Title: DDOST (Dolichyl-diphosphooligosaccharide--protein glycosyltransferase 48 kDa subunit), Sus scrofa

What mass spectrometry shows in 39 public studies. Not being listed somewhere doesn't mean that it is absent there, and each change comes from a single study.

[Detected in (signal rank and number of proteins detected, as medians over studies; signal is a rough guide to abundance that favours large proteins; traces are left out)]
- pituitary gland [no. 57 of 6400 (1 study)]
- pancreas [no. 62 of 6500 (2 studies, 53 to 70)]
- endometrium [no. 170 of 5100 (1 study)]
- oocytes [no. 130 of 1700 (1 study)]
- pancreatic ductal organoids [no. 380 of 8300 (1 study)]
- liver [no. 290 of 3700 (2 studies, 200 to 370)]
- anterior pituitary cells [no. 400 of 6400 (1 study)]
- granulosa cells [no. 300 of 3700 (2 studies, 110 to 500)]
- distal colon [no. 300 of 3200 (1 study)]
- lung [no. 360 of 4600 (1 study)]
- muscle satellite cells [no. 280 of 2700 (1 study)]
- cecum [no. 360 of 3500 (1 study)]
- articular cartilage [no. 140 of 520 (1 study)]
- artery [no. 280 of 2100 (1 study)]
- jejunum [no. 370 of 3500 (1 study)]
- ileum [no. 400 of 3300 (1 study)]
- adenohypophysis [no. 370 of 2600 (1 study)]
- IPEC-J2 cells [no. 330 of 2000 (1 study)]
- IPEC-J2 cells (Sus scrofa with Salmonella enterica) [no. 350 of 2100 (1 study)]
- duodenum [no. 470 of 3500 (1 study)]
- lung [no. 530 of 4200 (2 studies, 360 to 700)]
- breast [no. 400 of 2200 (1 study)]
- longissimus dorsi muscle [no. 640 of 5100 (1 study)]
- stomach pylorus [no. 600 of 3000 (1 study)]
- proximal colon [no. 650 of 3500 (1 study)]
- left atrium [no. 800 of 5200 (1 study)]
- airway leukocytes [no. 550 of 2400 (1 study)]
- jejunum (Sus scrofa domesticus with Porcine epidemic diarrhea virus) [no. 400 of 1300 (1 study)]
- liver [no. 450 of 1500 (1 study)]
- kidney [no. 680 of 3300 (1 study)]
- jejunum [no. 440 of 1300 (1 study)]
- maxillary alveolar bone [no. 250 of 430 (1 study)]
- stomach fundus [no. 600 of 2400 (1 study)]
- mandibular alveolar bone [no. 250 of 400 (1 study)]
- right atrium [no. 920 of 5200 (1 study)]
- bladder urothelium [no. 290 of 490 (1 study)]
- lung lower lobe [no. 760 of 3200 (1 study)]
- peripheral blood mononuclear cells [no. 730 of 2800 (1 study)]
- lung upper lobe [no. 760 of 2900 (1 study)]
- right ventricle [no. 1100 of 5000 (1 study)]
- glomerulus [no. 650 of 1400 (1 study)]
- skeletal muscle [no. 940 of 2100 (3 studies, 820 to 1100)]
- left ventricle [no. 1500 of 5000 (1 study)]
- skeletal muscle (thigh) [no. 880 of 1700 (1 study)]
- heart [no. 1000 of 2000 (2 studies, 830 to 1200)]
- skeletal muscle (upper arm) [no. 920 of 1600 (1 study)]
- heart left ventricle [no. 1400 of 3500 (1 study)]
- fermented sausage (Sus scrofa with Lactococcus lactis) [no. 1200 of 1900 (1 study)]
- caudate nucleus [no. 1900 of 5100 (1 study)]
- cerebral cortex [no. 2200 of 4600 (1 study)]

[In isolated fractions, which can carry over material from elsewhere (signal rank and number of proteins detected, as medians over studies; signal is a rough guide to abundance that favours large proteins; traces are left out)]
- artery, decellularized extracellular matrix [no. 170 of 2400 (1 study)]
- gastric parietal cells, stimulation-associated vesicles [no. 230 of 2400 (1 study)]
- breast, decellularized extracellular matrix [no. 240 of 1300 (1 study)]
- gastric parietal cells, tubulovesicles [no. 340 of 2400 (1 study)]
- liver, microsomes [no. 430 of 1800 (1 study)]

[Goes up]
- gestational day 108 vs adult, in liver microsomes of Göttingen minipigs: 1.9-fold (n=4)